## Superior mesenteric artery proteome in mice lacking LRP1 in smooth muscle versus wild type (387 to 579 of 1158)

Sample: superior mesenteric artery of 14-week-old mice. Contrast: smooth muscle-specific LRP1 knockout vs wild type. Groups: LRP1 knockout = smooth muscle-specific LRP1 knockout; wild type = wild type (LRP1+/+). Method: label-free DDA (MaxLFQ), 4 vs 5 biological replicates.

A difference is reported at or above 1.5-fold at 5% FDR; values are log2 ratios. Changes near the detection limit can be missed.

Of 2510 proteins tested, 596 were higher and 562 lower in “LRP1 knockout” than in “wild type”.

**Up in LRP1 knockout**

| gene name | accession | protein name | log2 fold change | same direction in |
| --- | --- | --- | --- | --- |
| Psme2 | P97372 | Proteasome activator complex subunit 2 | +1.8 | 4/4 |
| Tubb3 | Q9ERD7 | Tubulin beta-3 chain | +1.8 | 4/4 |
| Cnn3 | Q9DAW9 | Calponin-3 | +1.8 | 4/4 |
| Rcn2 | Q8BP92 | Reticulocalbin-2 | +1.8 | 4/4 |
| Scpep1 | Q920A5 | Retinoid-inducible serine carboxypeptidase | +1.8 | 4/4 |
| Ckap4 | Q8BMK4 | Cytoskeleton-associated protein 4 | +1.8 | 4/4 |
| Sh3bgrl | Q9JJU8 | Adapter Sh3bgrl | +1.8 | 4/4 |
| Eef1b | O70251 | Elongation factor 1-beta | +1.8 | 4/4 |
| Col5a2 | Q3U962 | Collagen alpha-2(V) chain | +1.8 | 4/4 |
| Lyz2 | P08905 | Lysozyme C-2 | +1.8 | 2/2 |
| Clic1 | Q9Z1Q5 | Chloride intracellular channel protein 1 | +1.8 | 4/4 |
| Bgn | P28653 | Biglycan | +1.8 | 4/4 |
| Specc1l | Q2KN98 | Cytospin-A | +1.8 | 4/4 |
| Cfh | P06909 | Complement factor H | +1.8 | 4/4 |
| Prdx5 | P99029 | Peroxiredoxin-5, mitochondrial | +1.8 | 4/4 |
| Elob | P62869 | Elongin-B | +1.8 | 4/4 |
| Fgg | Q8VCM7 | Fibrinogen gamma chain | +1.8 | 4/4 |
| Skp1 | Q9WTX5 | S-phase kinase-associated protein 1 | +1.8 | 4/4 |
| Atp5me | Q06185 | ATP synthase F(0) complex subunit e, mitochondrial | +1.7 | 4/4 |
| Tpm3-rs7 | D3Z2H9 | Tropomyosin 3, related sequence 7 | +1.7 | 4/4 |
| Mug1 | P28665 | Murinoglobulin-1 | +1.7 | 4/4 |
| Cltb | Q6IRU5 | Clathrin light chain B | +1.7 | 4/4 |
| Rpsa | P14206 | Small ribosomal subunit protein uS2 | +1.7 | 4/4 |
| Marcks | P26645 | Myristoylated alanine-rich C-kinase substrate | +1.7 | 4/4 |
| Cnpy2 | Q9QXT0 | Protein canopy homolog 2 | +1.7 | 4/4 |
| Myh10 | Q61879 | Myosin-10 | +1.7 | 4/4 |
| Nid2 | O88322 | Nidogen-2 | +1.7 | 4/4 |
| Itgb2 | P11835 | Integrin beta-2 | +1.7 | 4/4 |
| Flnb | Q80X90 | Filamin-B | +1.7 | 4/4 |
| Fkbp3 | Q62446 | Peptidyl-prolyl cis-trans isomerase FKBP3 | +1.7 | 4/4 |
| Pls3 | Q99K51 | Plastin-3 | +1.6 | 4/4 |
| Rps21 | Q9CQR2 | Small ribosomal subunit protein eS21 | +1.6 | 4/4 |
| Cyrib | Q921M7 | CYFIP-related Rac1 interactor B | +1.6 | 4/4 |
| Timp3 | P39876 | Metalloproteinase inhibitor 3 | +1.6 | 4/4 |
| Aebp1 | Q640N1 | Adipocyte enhancer-binding protein 1 | +1.6 | 4/4 |
| Mrc2 | Q64449 | C-type mannose receptor 2 | +1.6 | 4/4 |
| Ctsz | Q9WUU7 | Cathepsin Z | +1.6 | 4/4 |
| Fga | E9PV24 | Fibrinogen alpha chain | +1.6 | 4/4 |
| Banf1 | O54962 | Barrier-to-autointegration factor | +1.6 | 4/4 |
| Ttr | P07309 | Transthyretin | +1.6 | 4/4 |
| Pafah1b2 | Q61206 | Platelet-activating factor acetylhydrolase IB subunit alpha2 | +1.6 | 4/4 |
| Hint2 | Q9D0S9 | Adenosine 5'-monophosphoramidase HINT2 | +1.6 | 4/4 |
| Hmgb2 | P30681 | High mobility group protein B2 | +1.6 | 4/4 |
| Anp32a | O35381 | Acidic leucine-rich nuclear phosphoprotein 32 family member A | +1.6 | 4/4 |
| Hpcal1 | P62748 | Hippocalcin-like protein 1 | +1.5 | 4/4 |
| S100a6 | P14069 | Protein S100-A6 | +1.5 | 4/4 |
| Smoc1 | Q8BLY1 | SPARC-related modular calcium-binding protein 1 | +1.5 | 4/4 |
| Tax1bp3 | Q9DBG9 | Tax1-binding protein 3 | +1.5 | 4/4 |
| Cdv3 | Q4VAA2 | Protein CDV3 | +1.5 | 4/4 |

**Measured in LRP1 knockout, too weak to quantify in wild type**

| gene | protein id | name | replicates detected |
| --- | --- | --- | --- |
| Cybb | Q61093 | NADPH oxidase 2 | 4/4 |
| Mcee | Q9D1I5 | Methylmalonyl-CoA epimerase, mitochondrial | 4/4 |
| Prss23 | Q9D6X6 | Serine protease 23 | 4/4 |
| Lamtor2 | Q9JHS3 | Ragulator complex protein LAMTOR2 | 4/4 |
| Frzb | P97401 | Secreted frizzled-related protein 3 | 4/4 |
| Itga2 | Q62469 | Integrin alpha-2 | 4/4 |
| Creg1 | O88668 | Protein CREG1 | 4/4 |
| Srpx | Q9R0M3 | Sushi-repeat-containing protein SRPX | 4/4 |
| Rai14 | Q9EP71 | Ankycorbin | 4/4 |
| Dclk1 | Q9JLM8 | Serine/threonine-protein kinase DCLK1 | 4/4 |
| Igfbp2 | P47877 | Insulin-like growth factor-binding protein 2 | 4/4 |
| Svep1 | A2AVA0 | Sushi, von Willebrand factor type A, EGF and pentraxin domain-containing protein 1 | 4/4 |
| Hspb8 | Q9JK92 | Heat shock protein beta-8 | 4/4 |
| Serpina3n | Q91WP6 | Serine protease inhibitor A3N | 4/4 |
| Tomm22 | Q9CPQ3 | Mitochondrial import receptor subunit TOM22 homolog | 4/4 |
| Ndufab1 | Q9CR21 | Acyl carrier protein, mitochondrial | 4/4 |
| Serpine1 | P22777 | Plasminogen activator inhibitor 1 | 4/4 |
| S100a16 | Q9D708 | Protein S100-A16 | 4/4 |
| Glb1 | P23780 | Beta-galactosidase | 4/4 |
| Glrx3 | Q9CQM9 | Glutaredoxin-3 | 4/4 |
| Tnks1bp1 | P58871 | 182 kDa tankyrase-1-binding protein | 4/4 |
| Gatm | Q9D964 | Glycine amidinotransferase, mitochondrial | 4/4 |
| Ptpn6 | P29351 | Tyrosine-protein phosphatase non-receptor type 6 | 4/4 |
| Fermt3 | Q8K1B8 | Fermitin family homolog 3 | 4/4 |
| Cdk5rap3 | Q99LM2 | CDK5 regulatory subunit-associated protein 3 | 4/4 |
| Vps25 | Q9CQ80 | Vacuolar protein-sorting-associated protein 25 | 4/4 |
| Tom1 | O88746 | Target of Myb1 membrane trafficking protein | 4/4 |
| Cops8 | Q8VBV7 | COP9 signalosome complex subunit 8 | 4/4 |
| Ptk2 | P34152 | Focal adhesion kinase 1 | 4/4 |
| Eps15 | P42567 | Epidermal growth factor receptor substrate 15 | 4/4 |
| Xdh | Q00519 | Xanthine dehydrogenase/oxidase | 4/4 |
| Tnfrsf11b | O08712 | Tumor necrosis factor receptor superfamily member 11B | 4/4 |
| Pef1 | Q8BFY6 | Peflin | 4/4 |
| Eef1e1 | Q9D1M4 | Eukaryotic translation elongation factor 1 epsilon-1 | 4/4 |
| Mmp3 | P28862 | Stromelysin-1 | 4/4 |
| Ces2g | E9PV38 | Carboxylic ester hydrolase | 4/4 |
| Nolc1 | E9Q5C9 | Nucleolar and coiled-body phosphoprotein 1 | 4/4 |
| Trip11 | E9Q512 | Thyroid hormone receptor interactor 11 | 4/4 |
| Ppp1r21 | Q3TDD9 | Protein phosphatase 1 regulatory subunit 21 | 4/4 |
| Naglu | O88325 | Alpha-N-acetylglucosaminidase | 4/4 |
| Golga2 | Q921M4 | Golgin subfamily A member 2 | 4/4 |
| Slit2 | Q9R1B9 | Slit homolog 2 protein | 4/4 |
| Sf3b5 | Q923D4 | Splicing factor 3B subunit 5 | 4/4 |
| Sdf4 | Q61112 | 45 kDa calcium-binding protein | 4/4 |
| Elmo2 | Q8BHL5 | Engulfment and cell motility protein 2 | 4/4 |
| Fabp5 | Q05816 | Fatty acid-binding protein 5 | 4/4 |
| Golga3 | P55937 | Golgin subfamily A member 3 | 4/4 |
| Ifit1 | Q64282 | Antiviral innate immune response effector IFIT1 | 4/4 |

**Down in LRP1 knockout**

| gene name | accession | protein | log2 fold change | same direction in |
| --- | --- | --- | --- | --- |
| Slc1a5 | P51912 | Neutral amino acid transporter B(0) | -1.3 | 3/3 |
| Coro1c | Q9WUM4 | Coronin-1C | -1.3 | 4/4 |
| Serinc3 | Q9QZI9 | Serine incorporator 3 | -1.3 | 4/4 |
| Ppp2r5a | Q6PD03 | Serine/threonine-protein phosphatase 2A 56 kDa regulatory subunit alpha isoform | -1.3 | 4/4 |
| Fhl1 | P97447 | Four and a half LIM domains protein 1 | -1.3 | 4/4 |
| Cyb5r3 | Q9DCN2 | NADH-cytochrome b5 reductase 3 | -1.3 | 4/4 |
| Crat | P47934 | Carnitine O-acetyltransferase | -1.3 | 4/4 |
| Anxa6 | P14824 | Annexin A6 | -1.3 | 4/4 |
| Tmbim6 | Q9D2C7 | Bax inhibitor 1 | -1.3 | 4/4 |
| Acadvl | P50544 | Very long-chain specific acyl-CoA dehydrogenase, mitochondrial | -1.3 | 4/4 |
| Slc25a3 | Q8VEM8 | Solute carrier family 25 member 3 | -1.3 | 4/4 |
| Cds2 | Q99L43 | Phosphatidate cytidylyltransferase 2 | -1.3 | 4/4 |
| Psmb5 | O55234 | Proteasome subunit beta type-5 | -1.3 | 4/4 |
| Gapdh | P16858 | Glyceraldehyde-3-phosphate dehydrogenase | -1.3 | 4/4 |
| Lims2 | Q91XD2 | LIM and senescent cell antigen-like-containing domain protein 2 | -1.3 | 2/2 |
| Samm50 | Q8BGH2 | Sorting and assembly machinery component 50 homolog | -1.2 | 4/4 |
| Snx7 | Q9CY18 | Sorting nexin-7 | -1.2 | 4/4 |
| Reep5 | Q60870 | Receptor expression-enhancing protein 5 | -1.2 | 4/4 |
| Myl9 | Q9CQ19 | Myosin regulatory light polypeptide 9 | -1.2 | 4/4 |
| Eml2 | Q7TNG5 | Echinoderm microtubule-associated protein-like 2 | -1.2 | 4/4 |
| Ndufb10 | Q9DCS9 | NADH dehydrogenase [ubiquinone] 1 beta subcomplex subunit 10 | -1.2 | 4/4 |
| Sorbs2 | Q3UTJ2 | Sorbin and SH3 domain-containing protein 2 | -1.2 | 4/4 |
| Atl3 | Q91YH5 | Atlastin-3 | -1.2 | 4/4 |
| Efhd2 | Q9D8Y0 | EF-hand domain-containing protein D2 | -1.2 | 4/4 |
| Cab39 | Q06138 | Calcium-binding protein 39 | -1.2 | 4/4 |
| Tmx1 | Q8VBT0 | Thioredoxin-related transmembrane protein 1 | -1.2 | 4/4 |
| Arl8a | Q8VEH3 | ADP-ribosylation factor-like protein 8A | -1.2 | 4/4 |
| Hagh | Q99KB8 | Hydroxyacylglutathione hydrolase, mitochondrial | -1.2 | 3/3 |
| Uqcrc2 | Q9DB77 | Cytochrome b-c1 complex subunit 2, mitochondrial | -1.2 | 4/4 |
| Itga8 | A2ARA8 | Integrin alpha-8 | -1.2 | 4/4 |
| Man2c1 | Q91W89 | Alpha-mannosidase 2C1 | -1.2 | 4/4 |
| Pfkp | Q9WUA3 | ATP-dependent 6-phosphofructokinase, platelet type | -1.2 | 4/4 |
| Alpl | P09242 | Alkaline phosphatase, tissue-nonspecific isozyme | -1.2 | 2/2 |
| Dstn | Q9R0P5 | Destrin | -1.2 | 4/4 |
| Tspo | P50637 | Translocator protein | -1.2 | 4/4 |
| Bpnt1 | Q9Z0S1 | 3'(2'),5'-bisphosphate nucleotidase 1 | -1.2 | 3/3 |
| Atp5mf | P56135 | ATP synthase F(0) complex subunit f, mitochondrial | -1.2 | 4/4 |
| Dtna | Q9D2N4 | Dystrobrevin alpha | -1.2 | 4/4 |
| Grhpr | Q91Z53 | Glyoxylate reductase/hydroxypyruvate reductase | -1.2 | 4/4 |
| Adipoq | Q60994 | Adiponectin | -1.2 | 4/4 |
| Vdac2 | Q60930 | Non-selective voltage-gated ion channel VDAC2 | -1.2 | 4/4 |
| Clybl | Q8R4N0 | Citramalyl-CoA lyase, mitochondrial | -1.2 | 4/4 |
| Reck | Q9Z0J1 | Reversion-inducing cysteine-rich protein with Kazal motifs | -1.1 | 4/4 |
| Gnaq | P21279 | Guanine nucleotide-binding protein G(q) subunit alpha | -1.1 | 4/4 |
| Slc9a6 | A1L3P4 | Sodium/hydrogen exchanger 6 | -1.1 | 3/3 |
| M6pr | P24668 | Cation-dependent mannose-6-phosphate receptor | -1.1 | 4/4 |
| Kdsr | Q6GV12 | 3-ketodihydrosphingosine reductase | -1.1 | 3/3 |
| Cpe | Q00493 | Carboxypeptidase E | -1.1 | 4/4 |

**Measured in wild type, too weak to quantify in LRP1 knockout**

| gene name | accession | name | replicates detected |
| --- | --- | --- | --- |
| Cyp27a1 | Q9DBG1 | Sterol 26-hydroxylase, mitochondrial | 5/5 |
| Tspan7 | Q62283 | Tetraspanin-7 | 5/5 |
| Reep3 | Q99KK1 | Receptor expression-enhancing protein 3 | 5/5 |
| Nox4 | Q9JHI8 | NADPH oxidase 4 | 5/5 |
| Ybx3 | Q9JKB3 | Y-box-binding protein 3 | 4/5 |
| Slc8a2 | Q8K596 | Sodium/calcium exchanger 2 | 5/5 |
| Trappc8 | A0A286YCX6 | Trafficking protein particle complex 8 | 4/5 |
| Cemip2 | Q5FWI3 | Cell surface hyaluronidase | 5/5 |
| Axl | Q00993 | Tyrosine-protein kinase receptor UFO | 5/5 |
| Tmppe | D3Z286 | Transmembrane protein with metallophosphoesterase domain | 5/5 |
| Acad12 | D3Z7X0 | Acyl-Coenzyme A dehydrogenase family, member 12 | 5/5 |
| Memo1 | Q91VH6 | Protein MEMO1 | 4/5 |
| Lancl3 | Q8CD19 | LanC-like protein 3 | 5/5 |
| Alg2 | Q9DBE8 | Alpha-1,3/1,6-mannosyltransferase ALG2 | 4/5 |
| Mat2b | Q99LB6 | Methionine adenosyltransferase 2 subunit beta | 5/5 |
| Tbcd | Q8BYA0 | Tubulin-specific chaperone D | 5/5 |
| Tbc1d1 | Q60949 | TBC1 domain family member 1 | 5/5 |
| Ang | P21570 | Angiogenin | 5/5 |
| Aup1 | P70295 | Lipid droplet-regulating VLDL assembly factor AUP1 | 5/5 |
| Ptdss1 | Q99LH2 | Phosphatidylserine synthase 1 | 4/5 |
| Ppp2r5c | Q60996 | Serine/threonine-protein phosphatase 2A 56 kDa regulatory subunit gamma isoform | 4/5 |
| Galnt16 | Q9JJ61 | Polypeptide N-acetylgalactosaminyltransferase 16 | 4/5 |
| Bckdha | P50136 | 2-oxoisovalerate dehydrogenase subunit alpha, mitochondrial | 5/5 |
| Tor3a | Q9ER38 | Torsin-3A | 5/5 |
| Alad | P10518 | Delta-aminolevulinic acid dehydratase | 4/5 |
| Atp11c | Q9QZW0 | Phospholipid-transporting ATPase 11C | 5/5 |
| Acp6 | Q8BP40 | Lysophosphatidic acid phosphatase type 6 | 5/5 |
| Fryl | F8VQ05 | FRY-like transcription coactivator | 5/5 |
| Adcy7 | P51829 | Adenylate cyclase type 7 | 5/5 |
| Ptprz1 | B9EKR1 | Receptor-type tyrosine-protein phosphatase zeta | 4/5 |
| Akt1 | P31750 | RAC-alpha serine/threonine-protein kinase | 5/5 |
| Saraf | Q8R3Q0 | Store-operated calcium entry-associated regulatory factor | 4/5 |
| Exoc5 | Q3TPX4 | Exocyst complex component 5 | 5/5 |
| Rae1 | Q8C570 | mRNA export factor | 5/5 |
| Rab3gap2 | Q8BMG7 | Rab3 GTPase-activating protein non-catalytic subunit | 5/5 |
| Spryd7 | Q3TFQ1 | SPRY domain-containing protein 7 | 4/5 |
| Chmp1b1 | Q99LU0 | Charged multivesicular body protein 1B1 | 4/5 |
| Lpgat1 | Q91YX5 | Acyl-CoA:lysophosphatidylglycerol acyltransferase 1 | 5/5 |
| Abr | Q5SSL4 | Active breakpoint cluster region-related protein | 4/5 |
| Ogfod3 | Q9D136 | 2-oxoglutarate and iron-dependent oxygenase domain-containing protein 3 | 5/5 |
| Tmlhe | Q91ZE0 | Trimethyllysine dioxygenase, mitochondrial | 4/5 |
| Csnk2a2 | O54833 | Casein kinase II subunit alpha' | 5/5 |
| Nrbp1 | Q99J45 | Nuclear receptor-binding protein | 5/5 |
| Filip1 | Q9CS72 | Filamin-A-interacting protein 1 | 5/5 |
| Calhm5 | Q8R100 | Calcium homeostasis modulator protein 5 | 5/5 |
| Ctnnal1 | O88327 | Alpha-catulin | 4/5 |
| Vit | Q8VHI5 | Vitrin | 5/5 |
| Zbtb20 | Q8K0L9 | Zinc finger and BTB domain-containing protein 20 | 4/5 |